Title: Sprr2d (Small proline-rich protein 2D), Mus musculus

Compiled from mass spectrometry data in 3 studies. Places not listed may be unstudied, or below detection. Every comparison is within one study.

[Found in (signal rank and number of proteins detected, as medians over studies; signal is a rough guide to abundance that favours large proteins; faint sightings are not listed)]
- saliva [rank 590 of 2700 (1 study)]

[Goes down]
- Foxn1 overexpression vs GFP control, both in hypoxia, in cultured mouse keratinocytes co-cultured with dermal fibroblasts: 2.2-fold
- zileuton vs vehicle gel, both with imiquimod, in back skin of adult mice: 2.6-fold (n=6)
- cligosiban vs vehicle gel, both with imiquimod, in back skin of adult mice: 3.4-fold (n=6)
- anti-IL-17RA antibody vs vehicle gel, both with imiquimod, in back skin of adult mice: 2.3-fold (n=6)